cav3 Caveolin in Danio rerio

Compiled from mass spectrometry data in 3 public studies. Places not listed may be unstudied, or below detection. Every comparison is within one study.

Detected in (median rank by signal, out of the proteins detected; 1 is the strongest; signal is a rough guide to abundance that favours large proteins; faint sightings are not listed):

larval trunk — no. 200 of 5700 (1 study)
atrium — no. 1800 of 5300 (1 study)
ventricle — no. 1900 of 5000 (1 study)

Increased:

deyolked whole zebrafish larvae; eif2b3 knockout vs wild type: 1.3x (n=3)